Title: Exodeoxyribonuclease VII small subunit (BT_3891), Bacteroides thetaiotaomicron

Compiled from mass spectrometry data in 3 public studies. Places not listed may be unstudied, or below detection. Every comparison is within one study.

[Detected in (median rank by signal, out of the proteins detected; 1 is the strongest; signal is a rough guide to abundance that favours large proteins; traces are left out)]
cultured cells (Bacteroides thetaiotaomicron with Agathobacter rectalis)  #660 of 2000 (1 study)
cultured cells  #910 of 1900 (2 studies, 620 to 1200)

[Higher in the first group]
whole cells of Bacteroides thetaiotaomicron VPI-5482 | BT1221 (G6PDH) deletion vs wild type | 2× (n=6)